Title: Rattus norvegicus Trmt61a, tRNA (adenine(58)-N(1))-methyltransferase catalytic subunit TRMT61A [Q6AY46]

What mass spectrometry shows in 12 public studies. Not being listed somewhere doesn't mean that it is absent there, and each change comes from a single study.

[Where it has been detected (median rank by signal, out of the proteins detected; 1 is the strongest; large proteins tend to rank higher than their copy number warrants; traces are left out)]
- PC12 cells; rank 1100 of 2900 (2 studies, 1000 to 1200)
- cultured neuronal cells; rank 1700 of 6300 (1 study)
- thymus; rank 2000 of 3800 (1 study)
- INS-1E cells; rank 3600 of 10000 (1 study)
- RCS cells; rank 2300 of 3400 (1 study)
- testis; rank 3500 of 5600 (1 study)
- INS-1 cells; rank 3500 of 5000 (1 study)
- heart primordium; rank 4300 of 7200 (1 study)
- NR8383 cells; rank 4000 of 6000 (1 study)
- bone marrow mesenchymal stromal cells; rank 4600 of 7300 (1 study)

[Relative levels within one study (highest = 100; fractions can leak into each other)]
- fractions of INS-1E cells: cytoplasm 100, membranes 86, whole 80, nucleus 19

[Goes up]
- Torin1 vs untreated, Tex264 knockout, in rat RCS chondrosarcoma cells: 2x (n=4)

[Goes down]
- angiotumoroid (tumor cells plus microvascular fragments) vs tumor cell spheroid, in angiotumoroids of primary rat breast tumor cells co-cultured with adipose-derived microvascular fragments in low-attachment culture vs spheroids of primary rat breast tumor cells grown in low-attachment culture: 1.6x (n=4)

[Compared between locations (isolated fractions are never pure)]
- nucleus vs total lysate, in Rattus norvegicus INS-1E cells: 4.4x lower (n=3)